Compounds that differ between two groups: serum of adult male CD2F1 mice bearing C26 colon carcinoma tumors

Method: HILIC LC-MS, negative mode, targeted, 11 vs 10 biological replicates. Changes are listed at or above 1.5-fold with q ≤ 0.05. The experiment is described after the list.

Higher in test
Hippuric acid: 6.8x, 11/11 agree; FA 24:6: 3x, 11/11 agree; FA 15:2: 2.7x, 11/11 agree; N-Formylmethionine: 2.1x, 11/11 agree; 3-Methylglutaconic acid: 2x, 11/11 agree; Glucose: 2x, 11/11 agree; N-Acetylmethionine: 2x, 10/11 agree; FA 22:5: 1.9x, 11/11 agree; trans-4-Hydroxyproline: 1.9x, 11/11 agree.
FA 24:5: 1.9x, 11/11 agree; Galactitol: 1.8x, 10/11 agree; FA 22:6: 1.7x, 10/11 agree; Ethylmalonic acid: 1.7x, 10/11 agree; Acetylglutamine: 1.6x, 11/11 agree; Gluconic acid: 1.6x, 9/11 agree.

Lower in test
Acetoacetic acid: 9.4x, 10/11 agree; 3-Hydroxybutyric acid: 6.9x, 11/11 agree; Malonic acid: 4.8x, 10/11 agree; O-Succinylhomoserine: 4.1x, 10/11 agree; N-Acetylglycine: 2.7x, 11/11 agree; FA 19:2: 2.7x, 10/11 agree; 2-Hydroxybutyric acid: 2.4x, 11/11 agree; 3-Hydroxy-3-methylglutaric acid: 2.2x, 11/11 agree; Propionic acid: 2.2x, 11/11 agree; FA 19:1: 1.9x, 10/11 agree; Guanosine: 1.6x, 11/11 agree.

The two groups: ad libitum vs isocaloric feeding, both non-cachectic C26. Male CD2F1 mice carried a colon tumor that does not cause cachexia. From day 6, one group ate freely and the other received only the reduced amount eaten by cachectic C26 tumor-bearing mice. Serum collected on day 12 was analysed by targeted HILIC LC-MS in negative mode.

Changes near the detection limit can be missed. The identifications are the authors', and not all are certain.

Acetoacetate and 3-hydroxybutyrate are several-fold lower with free feeding, consistent with reduced ketogenesis when food is plentiful; glucose is higher. Hippuric acid, formed by the host from gut-microbial breakdown products of dietary plant phenolics, shows the largest rise. Several long-chain polyunsaturated fatty acids are also higher.